**TSA1 – Tryptophan synthase alpha chain, chloroplastic in Arabidopsis thaliana**

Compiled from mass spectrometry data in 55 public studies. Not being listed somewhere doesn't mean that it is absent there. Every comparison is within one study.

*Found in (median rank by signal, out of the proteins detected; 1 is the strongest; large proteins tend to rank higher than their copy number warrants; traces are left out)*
  leaf epidermis (Arabidopsis thaliana with Fusarium graminearum) | rank 120 of 3600 (1 study)
  embryo | rank 220 of 1900 (1 study)
  leaf epidermis | rank 320 of 3700 (1 study)
  cell suspension culture | rank 860 of 4800 (1 study)
  whole plant | rank 880 of 4900 (3 studies, 830 to 2300)
  cultured cells | rank 800 of 3500 (3 studies, 790 to 2700)
  leaf | rank 950 of 2500 (13 studies, middle half 500 to 1100)
  seedling | rank 1400 of 4400 (14 studies, middle half 1000 to 2300)
  rosette | rank 1300 of 3800 (3 studies, 1300 to 1900)
  shoot | rank 1600 of 4400 (5 studies, 330 to 3200)
  root | rank 2600 of 4800 (7 studies, 300 to 4400)
  seed | rank 3300 of 7800 (1 study)

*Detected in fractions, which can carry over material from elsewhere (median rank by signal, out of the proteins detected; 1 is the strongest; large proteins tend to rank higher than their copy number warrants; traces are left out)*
  cell suspension culture, soluble fraction | rank 150 of 6000 (1 study)

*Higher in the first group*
  chromatin-enriched fraction of 5-day-old etiolated Arabidopsis thaliana al6 mutant seedling shoots; jasmonic acid vs control medium: 75× (n=3)
  rosette leaves of Arabidopsis thaliana Col-0 plants; combined high light and chilling stress (72 h) vs control conditions, in Col-0: 2.6× (n=3)
  leaves of Arabidopsis thaliana plants; hypk-3 mutant vs wild type: 2.2× (n=3)
  leaves of 5-week-old Arabidopsis thaliana Col-0 plants; 8 h high light vs normal light: 4.9× (n=4)
  whole seedlings of Arabidopsis thaliana Col-0 grown 3 days in the dark; 24 h white light vs 0 h (etiolated): 1.9× (n=3)
  whole seedlings of Arabidopsis thaliana Col-0 grown 3 days in the dark; 72 h white light vs 0 h (etiolated): 1.7× (n=3)
  10-day-old Arabidopsis thaliana Col-0 seedlings grown in liquid culture; flg22 (16 h) vs untreated: 2.8× (n=3)
  12-day-old Arabidopsis thaliana seedlings; snap33-1 mutant vs wild type: 1.6× (n=3)

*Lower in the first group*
  leaves of mature rosette of Arabidopsis thaliana; ciaf1-1 mutant vs wild type Col-0: 1.4× (n=2)
  leaves of Arabidopsis thaliana; amiNAA10 knockdown vs wild type: 5.8× (n=3)

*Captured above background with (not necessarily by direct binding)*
  anti-GFP pull-downs from three-week-old Arabidopsis thaliana plants; SWP73A-YFP pull-down vs YFP-only control: 3.8× (n=6)
  anti-GFP pull-downs from three-week-old Arabidopsis thaliana plants; SWP73B-YFP pull-down vs YFP-only control: 2.3× (n=6)